## Felis catus L2HGDH, L-2-hydroxyglutarate dehydrogenase, mitochondrial

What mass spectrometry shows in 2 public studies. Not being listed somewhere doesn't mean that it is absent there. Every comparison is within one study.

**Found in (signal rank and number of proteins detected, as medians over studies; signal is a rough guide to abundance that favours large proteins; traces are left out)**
renal cortex [no. 420 of 2600 (1 study)]
skeletal muscle [no. 980 of 2100 (1 study)]
renal medulla [no. 1100 of 2400 (1 study)]